# Zea mays Aspartic proteinase A1 (ZEAMMB73_Zm00001d039043)

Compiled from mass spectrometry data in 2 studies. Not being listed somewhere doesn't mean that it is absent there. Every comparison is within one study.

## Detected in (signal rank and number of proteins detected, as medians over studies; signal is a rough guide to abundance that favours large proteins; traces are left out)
root (Zea mays with Herbaspirillum seropedicae)  #150 of 1000 (1 study)
callus  #940 of 1400 (1 study)
embryo  #1100 of 1700 (1 study)

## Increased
mature zygotic embryos of maize Tuxpeño VS-535 vs immature zygotic embryos of maize Tuxpeño VS-535 | mature embryo vs immature embryo | 4.3x (n=3)